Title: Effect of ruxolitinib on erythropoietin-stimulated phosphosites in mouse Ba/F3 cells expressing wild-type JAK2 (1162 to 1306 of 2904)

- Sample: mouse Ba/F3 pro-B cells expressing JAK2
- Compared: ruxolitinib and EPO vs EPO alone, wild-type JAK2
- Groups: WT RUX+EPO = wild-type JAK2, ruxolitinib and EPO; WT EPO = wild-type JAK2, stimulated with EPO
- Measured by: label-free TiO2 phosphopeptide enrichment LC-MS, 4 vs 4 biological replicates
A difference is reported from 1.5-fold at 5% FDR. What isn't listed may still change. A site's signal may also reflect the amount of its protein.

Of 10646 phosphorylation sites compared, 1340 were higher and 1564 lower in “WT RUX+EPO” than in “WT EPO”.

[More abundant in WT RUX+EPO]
- Tnrc18 S1053 and/or S1062 – Trinucleotide repeat-containing gene 18 protein [Q80WC3] [2.2x, 4/4 agree, q=0.02]
- Arhgef11 T698 – Rho guanine nucleotide exchange factor 11 [Q68FM7] [2.2x, 4/4 agree, q=0.004]
- Top2b S1400 – DNA topoisomerase 2-beta [Q64511] [2.2x, 4/4 agree, q=0.02]
- Hcls1 S333 – Hematopoietic lineage cell-specific protein [P49710] [2.2x, 4/4 agree, q=0.001]
- Lat S41 and/or S44 – Linker for activation of T-cells family member 1 [O54957] [2.2x, 4/4 agree, q=0.0004]
- Ddx41 S68 – Probable ATP-dependent RNA helicase DDX41 [Q91VN6] [2.2x, 4/4 agree, q=0.008]
- Dennd1b S571 – DENN domain-containing protein 1B [Q3U1T9] [2.2x, 4/4 agree, q=0.01]
- Pitpnc1 S274 – Cytoplasmic phosphatidylinositol transfer protein 1 [Q8K4R4] [2.2x, 4/4 agree, q=0.006]
- Pitpnc1 S270 – Cytoplasmic phosphatidylinositol transfer protein 1 [Q8K4R4] [2.2x, 4/4 agree, q=0.006]
- Txnrd3 S6 – Thioredoxin reductase 3 [Q99MD6] [2.2x, 4/4 agree, q=0.005]
- Larp1 S68 – La-related protein 1 [Q6ZQ58] [2.2x, 4/4 agree, q=0.02]
- Samhd1 S49 – Deoxynucleoside triphosphate triphosphohydrolase SAMHD1 [Q60710] [2.2x, 4/4 agree, q=0.001]
- Bcl9l S984 – B-cell CLL/lymphoma 9-like protein [Q67FY2] [2.2x, 4/4 agree, q=0.009]
- Rrp1b S698 – Ribosomal RNA processing protein 1 homolog B [Q91YK2] [2.2x, 2/2 agree, q=0.04]
- Kif24 S579 – Kinesin-like protein KIF24 [Q6NWW5] [2.2x, 3/3 agree, q=0.03]
- Kif24 S569 – Kinesin-like protein KIF24 [Q6NWW5] [2.2x, 3/3 agree, q=0.03]
- Ep300 S2312 – Histone acetyltransferase p300 [B2RWS6] [2.2x, 4/4 agree, q=0.02]
- Rbl2 S975 – Retinoblastoma-like protein 2 [Q64700] [2.2x, 4/4 agree, q=0.02]
- Rps17 S113 – Small ribosomal subunit protein eS17 [P63276] [2.2x, 4/4 agree, q=0.009]
- Map4k1 S375 – Mitogen-activated protein kinase kinase kinase kinase 1 [P70218] [2.2x, 3/3 agree, q=0.003]
- Anln S293 – Anillin [Q8K298] [2.2x, 4/4 agree, q=0.006]
- Tbc1d10b S644 – TBC1 domain family member 10B [Q8BHL3] [2.2x, 4/4 agree, q=0.002]
- Lsm11 S18 – U7 snRNA-associated Sm-like protein LSm11 [Q8BUV6] [2.2x, 4/4 agree, q=0.03]
- Abi1 S225 – Abl interactor 1 [Q8CBW3] [2.2x, 4/4 agree, q=0.05]
- Mast2 S88 – Microtubule-associated serine/threonine-protein kinase 2 [Q60592] [2.2x, 4/4 agree, q=0.006]
- Samsn1 S107 – SAM domain-containing protein SAMSN-1 [P57725] [2.2x, 4/4 agree, q=0.02]
- Cep170b T541 – Centrosomal protein of 170 kDa protein B [Q80U49] [2.2x, 4/4 agree, q=0.0009]
- Tmpo T74 – Lamina-associated polypeptide 2, isoforms alpha/zeta [Q61033] [2.2x, 4/4 agree, q=0.0003]
- Gpatch8 S1206 – G patch domain-containing protein 8 [A2A6A1] [2.2x, 4/4 agree, q=0.008]
- Hlcs S124 – Biotin--protein ligase [Q920N2] [2.2x, 3/3 agree, q=0.03]
- Micall2 S659 – MICAL-like protein 2 [Q3TN34] [2.2x, 4/4 agree, q=0.01]
- Srrm2 S829 – Serine/arginine repetitive matrix protein 2 [Q8BTI8] [2.2x, 4/4 agree, q=0.0007]
- Ankrd11 S1837 – Ankyrin repeat domain-containing protein 11 [E9Q4F7] [2.2x, 3/3 agree, q=0.01]
- Rprd2 S780 – Regulation of nuclear pre-mRNA domain-containing protein 2 [Q6NXI6] [2.2x, 3/3 agree, q=0.03]
- Map3k4 T112 – Mitogen-activated protein kinase kinase kinase 4 [O08648] [2.2x, 4/4 agree, q=0.03]
- Sltm S906 – SAFB-like transcription modulator [Q8CH25] [2.2x, 3/3 agree, q=0.05]
- Rgs12 S661 and/or S671 – Regulator of G-protein signaling 12 [Q8CGE9] [2.2x, 4/4 agree, q=0.009]
- Raly T268 – RNA-binding protein Raly [Q64012] [2.2x, 4/4 agree, q=0.0003]
- Selplg T391 and/or S394 – P-selectin glycoprotein ligand 1 [Q62170] [2.2x, 4/4 agree, q=0.03]
- Kdm5c S1353 – Lysine-specific demethylase 5C [P41230] [2.2x, 3/3 agree, q=0.04]
- Wdr70 S641 – WD repeat-containing protein 70 [Q3TWF6] [2.2x, 4/4 agree, q=0.002]
- Thrap3 S51 – Thyroid hormone receptor-associated protein 3 [Q569Z6] [2.2x, 4/4 agree, q=0.03]
- Ehbp1l1 S240 – EH domain-binding protein 1-like protein 1 [Q99MS7] [2.2x, 4/4 agree, q=0.04]
- Znf592 S145 – Zinc finger protein 592 [Q8BHZ4] [2.2x, 4/4 agree, q=0.003]
- Znf592 S142 – Zinc finger protein 592 [Q8BHZ4] [2.2x, 4/4 agree, q=0.003]
- Pcm1 S1498 – Pericentriolar material 1 protein [Q9R0L6] [2.2x, 4/4 agree, q=0.03]
- Usp4 S680 – Ubiquitin carboxyl-terminal hydrolase 4 [P35123] [2.2x, 4/4 agree, q=0.001]
- Msantd4 S101 – Myb/SANT-like DNA-binding domain-containing protein 4 [Q91YU3] [2.2x, 3/3 agree, q=0.008]
- Znf687 S254 – Zinc finger protein 687 [Q9D2D7] [2.2x, 4/4 agree, q=0.01]
- Kdm4b S510 – Lysine-specific demethylase 4B [Q91VY5] [2.2x, 4/4 agree, q=0.03]
- Arhgap28 T160 and/or T164 – Rho GTPase-activating protein 28 [Q8BN58] [2.2x, 4/4 agree, q=0.01]
- Lrch1 S522 – Leucine-rich repeat and calponin homology domain-containing protein 1 [P62046] [2.2x, 4/4 agree, q=0.003]
- Bbc3 S21 – Bcl-2-binding component 3 [Q99ML1] [2.2x, 4/4 agree, q=0.02]
- Stx17 S288 – Syntaxin-17 [Q9D0I4] [2.2x, 4/4 agree, q=0.02]
- Pcif1 S140 – mRNA (2'-O-methyladenosine-N(6)-)-methyltransferase [P59114] [2.2x, 4/4 agree, q=0.0009]
- Sptbn1 S1447 – Spectrin beta chain, non-erythrocytic 1 [Q62261] [2.2x, 3/3 agree, q=0.02]
- Plec S4629 – Plectin [Q9QXS1] [2.2x, 2/2 agree, q=0.02]
- Nfx1 S49 – Transcriptional repressor NF-X1 [B1AY10] [2.2x, 4/4 agree, q=0.004]
- Larp4b T520 – La-related protein 4B [Q6A0A2] [2.1x, 4/4 agree, q=0.001]
- Apbb1ip S537 – Amyloid beta A4 precursor protein-binding family B member 1-interacting protein [Q8R5A3] [2.1x, 4/4 agree, q=0.0007]
- Dock10 S1318 and/or S1322 – Dedicator of cytokinesis protein 10 [Q8BZN6] [2.1x, 4/4 agree, q=0.002]
- Pcyt1a S350 – Choline-phosphate cytidylyltransferase A [P49586] [2.1x, 4/4 agree, q=0.001]
- Map4k1 S373 – Mitogen-activated protein kinase kinase kinase kinase 1 [P70218] [2.1x, 3/3 agree, q=0.005]
- Hexim2 S168 – Protein HEXIM2 [Q3TVI4] [2.1x, 4/4 agree, q=0.002]
- Ccm2 S248 – Cerebral cavernous malformations protein 2 homolog [Q8K2Y9] [2.1x, 3/3 agree, q=0.04]
- Gpatch2 S114 and/or S116 – G patch domain-containing protein 2 [Q7TQC7] [2.1x, 4/4 agree, q=0.003]
- Rbm15b S261 and/or S263 – Putative RNA-binding protein 15B [Q6PHZ5] [2.1x, 4/4 agree, q=0.006]
- Scaf4 S1167 – SR-related and CTD-associated factor 4 [Q7TSH6] [2.1x, 4/4 agree, q=0.004]
- Ptpn21 S673 – Protein-tyrosine-phosphatase [Q62136] [2.1x, 4/4 agree, q=0.003]
- Ptpn21 S679 – Protein-tyrosine-phosphatase [Q62136] [2.1x, 4/4 agree, q=0.003]
- Nap1l4 S53 – Nucleosome assembly protein 1-like 4 [Q78ZA7] [2.1x, 3/3 agree, q=0.009]
- Erbin S849 – Erbin [Q80TH2] [2.1x, 4/4 agree, q=0.005]
- Fam117b S51 – Protein FAM117B [Q3U3E2] [2.1x, 4/4 agree, q=0.003]

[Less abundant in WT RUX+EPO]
- Bbx T161 – HMG box transcription factor BBX [Q8VBW5] [3x, 4/4 agree, q=0.002]
- Ints3 S1033 and/or S1038 – Integrator complex subunit 3 [Q7TPD0] [3x, 4/4 agree, q=0.002]
- Phf23 S150 – PHD finger protein 23 [Q8BSN5] [3x, 2/2 agree, q=0.002]
- Zfpm1 S397 – Zinc finger protein ZFPM1 [O35615] [3x, 4/4 agree, q=0.0009]
- Dot1l S683 – Histone-lysine N-methyltransferase, H3 lysine-79 specific [F7CVL0] [3x, 3/3 agree, q=0.007]
- Tagln2 S7 – Transgelin-2 [Q9WVA4] [3x, 4/4 agree, q=0.0005]
- Gch1 S24 – GTP cyclohydrolase 1 [Q05915] [3x, 4/4 agree, q=0.0002]
- Rps6ka4 S694 – Ribosomal protein S6 kinase alpha-4 [Q9Z2B9] [3x, 3/3 agree, q=0.002]
- Atad5 S1592 – ATPase family AAA domain-containing protein 5 [Q4QY64] [3x, 2/2 agree, q=0.03]
- Pcm1 S384 – Pericentriolar material 1 protein [Q9R0L6] [3x, 4/4 agree, q=0.02]
- Hdgfl2 S392 – Hepatoma-derived growth factor-related protein 2 [Q3UMU9] [3x, 3/3 agree, q=0.03]
- Dennd4a S1152 – DENN domain containing 4A [E9Q8V6] [3x, 4/4 agree, q=0.003]
- Gatad2b S339 – Transcriptional repressor p66-beta [Q8VHR5] [3x, 4/4 agree, q=0.0004]
- Cep170b S653 – Centrosomal protein of 170 kDa protein B [Q80U49] [3x, 4/4 agree, q=0.008]
- Pxn S130 – Paxillin [Q8VI36] [3x, 3/3 agree, q=0.0005]
- Mettl3 S43 – N(6)-adenosine-methyltransferase catalytic subunit METTL3 [Q8C3P7] [3x, 3/3 agree, q=0.0005]
- Smarca4 S1349 – SWI/SNF-related matrix-associated actin-dependent regulator of chromatin subfamily A member 4 [Q3TKT4] [3x, 2/2 agree, q=0.006]
- Btk S289 – Tyrosine-protein kinase BTK [P35991] [2.9x, 2/2 agree, q=0.02]
- Sipa1 S53 – Signal-induced proliferation-associated protein 1 [P46062] [2.9x, 3/3 agree, q=0.03]
- Upf3b S453 – UPF3 regulator of nonsense transcripts homolog B (yeast) [Q3ULL6] [2.9x, 4/4 agree, q=0.0006]
- Map1b S1260 – Microtubule-associated protein 1B [P14873] [2.9x, 2/2 agree, q=0.03]
- Srrm2 S1229 – Serine/arginine repetitive matrix protein 2 [Q8BTI8] [2.9x, 4/4 agree, q=0.0008]
- Nup153 S615 – Nuclear pore complex protein Nup153 [E9Q3G8] [2.9x, 2/2 agree, q=0.009]
- Pds5a S1181 – Sister chromatid cohesion protein PDS5 homolog A [Q6A026] [2.9x, 4/4 agree, q=0.02]
- Q922M7 S193 – Ashwin [2.9x, 4/4 agree, q=0.0004]
- Tp53bp1 S652 – TP53-binding protein 1 [P70399] [2.9x, 4/4 agree, q=0.0008]
- Htatsf1 S242 – 17S U2 SnRNP complex component HTATSF1 [Q8BGC0] [2.9x, 3/3 agree, q=0.003]
- Tlk2 S46 – Serine/threonine-protein kinase tousled-like 2 [O55047] [2.9x, 2/2 agree, q=0.003]
- Irf2bp2 T375 – Interferon regulatory factor 2-binding protein 2 [E9Q1P8] [2.9x, 2/2 agree, q=0.007]
- Rbm14 S618 – RNA-binding protein 14 [Q8C2Q3] [2.9x, 4/4 agree, q=0.02]
- Tmem245 S327 – Transmembrane protein 245 [B1AZA5] [2.9x, 3/3 agree, q=0.02]
- Srgap2 S990 – SLIT-ROBO Rho GTPase-activating protein 2 [Q91Z67] [2.9x, 4/4 agree, q=0.0002]
- Iws1 S666 – Protein IWS1 homolog [Q8C1D8] [2.9x, 4/4 agree, q=0.04]
- Ppp1r18 S412 – Phostensin [Q8BQ30] [2.9x, 2/2 agree, q=0.03]
- Tnf S5 – Tumor necrosis factor [P06804] [2.9x, 3/3 agree, q=0.001]
- Prrc2a S1104 – Protein PRRC2A [Q7TSC1] [2.9x, 4/4 agree, q=0.001]
- Incenp S284 – Inner centromere protein [Q9WU62] [2.9x, 4/4 agree, q=0.0002]
- Naa80 S286 – N-alpha-acetyltransferase 80 [Q9R123] [2.9x, 3/3 agree, q=0.0007]
- Sipa1l1 S288 – Signal-induced proliferation-associated 1-like protein 1 [Q8C0T5] [2.9x, 4/4 agree, q=0.009]
- Ppp2r5d S565 – Serine/threonine-protein phosphatase 2A 56 kDa regulatory subunit [Q91V89] [2.9x, 4/4 agree, q=0.0006]
- Arfgap2 S239 – ADP-ribosylation factor GTPase-activating protein 2 [Q99K28] [2.9x, 2/2 agree, q=0.02]
- Rpl4 S295 – Large ribosomal subunit protein uL4 [Q9D8E6] [2.9x, 3/3 agree, q=0.0007]
- Prpf3 S174 – U4/U6 small nuclear ribonucleoprotein Prp3 [Q922U1] [2.9x, 4/4 agree, q=0.003]
- Gab2 T388 – GRB2-associated-binding protein 2 [Q9Z1S8] [2.9x, 4/4 agree, q=0.002]
- Cast S303 – Calpastatin [P51125] [2.9x, 4/4 agree, q=0.0003]
- Znf280c S108 – Zinc finger protein 280C [Q6P3Y5] [2.9x, 2/2 agree, q=0.008]
- Evi2b S269 and/or S272 – Protein EVI2B [Q8VD58] [2.8x, 4/4 agree, q=0.003]
- Mybbp1a S1160 – Myb-binding protein 1A [Q7TPV4] [2.8x, 4/4 agree, q=0.0006]
- Rasa3 S830 – Ras GTPase-activating protein 3 [Q60790] [2.8x, 2/2 agree, q=0.02]
- Ubr5 S1543 – E3 ubiquitin-protein ligase UBR5 [Q80TP3] [2.8x, 4/4 agree, q=0.007]
- Cd69 S26 – Early activation antigen CD69 [P37217] [2.8x, 4/4 agree, q=0.008]
- Top2a S1439 – DNA topoisomerase 2-alpha [Q01320] [2.8x, 4/4 agree, q=0.0009]
- Top2a S1239 – DNA topoisomerase 2-alpha [Q01320] [2.8x, 4/4 agree, q=0.002]
- Ptbp3 S425 – Polypyrimidine tract-binding protein 3 [Q8BHD7] [2.8x, 4/4 agree, q=0.006]
- Eif4b S442 – Eukaryotic translation initiation factor 4B [Q8BGD9] [2.8x, 4/4 agree, q=0.001]
- Ppp4r2 S226 – Serine/threonine-protein phosphatase 4 regulatory subunit 2 [Q0VGB7] [2.8x, 4/4 agree, q=0.008]
- Incenp S72 – Inner centromere protein [Q9WU62] [2.8x, 4/4 agree, q=0.001]
- Sec62 S307 – Translocation protein SEC62 [Q8BU14] [2.8x, 3/3 agree, q=0.005]
- Pdzd8 S982 – PDZ domain-containing protein 8 [B9EJ80] [2.8x, 2/2 agree, q=0.01]
- Phf23 S147 – PHD finger protein 23 [Q8BSN5] [2.8x, 3/3 agree, q=0.001]
- Cenpu S182 – Centromere protein U [Q8C4M7] [2.8x, 4/4 agree, q=0.0006]
- Usp36 S512 – Ubiquitin carboxyl-terminal hydrolase 36 [B1AQJ2] [2.8x, 3/3 agree, q=0.006]
- Scamp3 S78 – Secretory carrier-associated membrane protein 3 [O35609] [2.8x, 3/3 agree, q=0.002]
- Rnf169 S679 – E3 ubiquitin-protein ligase RNF169 [E9Q7F2] [2.8x, 2/2 agree, q=0.007]
- Ppfibp1 S957 – Liprin-beta-1 [Q8C8U0] [2.8x, 3/3 agree, q=0.007]
- Tcf12 S583 – Transcription factor 12 [Q61286] [2.8x, 4/4 agree, q=0.002]
- Mylk S1801 – Myosin light chain kinase, smooth muscle [Q6PDN3] [2.8x, 4/4 agree, q=0.02]
- Dnajc2 T48 – DnaJ homolog subfamily C member 2 [P54103] [2.8x, 2/2 agree, q=0.003]
- Ppp1r13l S151 – RelA-associated inhibitor [Q5I1X5] [2.8x, 2/2 agree, q=0.02]
- Aip S48 – AH receptor-interacting protein [O08915] [2.8x, 4/4 agree, q=0.009]
- Eed S34 – Polycomb protein EED [Q921E6] [2.8x, 3/3 agree, q=0.003]
- Morc2a S741 – ATPase MORC2A [Q69ZX6] [2.8x, 4/4 agree, q=0.0009]